== Rab2 Ras-related protein Rab-2 in Drosophila melanogaster ==

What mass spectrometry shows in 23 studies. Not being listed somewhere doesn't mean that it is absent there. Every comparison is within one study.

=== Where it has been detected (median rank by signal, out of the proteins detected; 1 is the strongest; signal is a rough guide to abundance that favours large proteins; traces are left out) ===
  S2R+ cells [rank 200 of 4200 (1 study)]
  head [rank 590 of 4600 (4 studies, 370 to 950)]
  prepupa [rank 830 of 6900 (1 study)]
  flight muscle [rank 530 of 2200 (1 study)]
  midgut [rank 530 of 1400 (3 studies, 380 to 610)]
  embryo [rank 610 of 1600 (1 study)]
  testis [rank 1200 of 5700 (1 study)]
  male accessory gland [rank 660 of 1500 (1 study)]
  trachea [rank 480 of 700 (1 study)]
  whole body [rank 1000 of 3100 (3 studies, 770 to 1600)]
  female reproductive tract [rank 770 of 1700 (1 study)]
  larva [rank 1500 of 5100 (2 studies, 1000 to 2000)]
  S2 cells (Drosophila melanogaster with Cricket paralysis virus) [rank 870 of 1400 (1 study)]
  S2 cells [rank 900 of 1400 (1 study)]
  preblastoderm embryo extract [rank 1400 of 2500 (1 study)]

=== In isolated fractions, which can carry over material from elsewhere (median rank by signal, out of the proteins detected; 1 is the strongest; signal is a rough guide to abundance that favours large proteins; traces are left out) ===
  S2 cells, lipid droplets [rank 72 of 4100 (1 study)]
  L2-4 cells, membranes [rank 180 of 3900 (1 study)]
  L2-4 cells, final pellet [rank 210 of 3300 (1 study)]
  L2-4 cells, soluble nuclear extract [rank 270 of 3800 (1 study)]
  L2-4 cells, chromatin [rank 350 of 3400 (1 study)]
  L2-4 cells, cytoplasm [rank 390 of 3300 (1 study)]
  brain, mitochondria [rank 600 of 2000 (1 study)]
  Kc167 cells, nucleus [rank 960 of 3600 (1 study)]

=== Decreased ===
  P. entomophila infection (16 h) vs uninfected [dissected guts of adult female Drosophila melanogaster]: 1.6x (n=5)
  Fl(2)d knockdown vs lacZ control knockdown [Drosophila S2R+ cells]: 1.7x (n=4)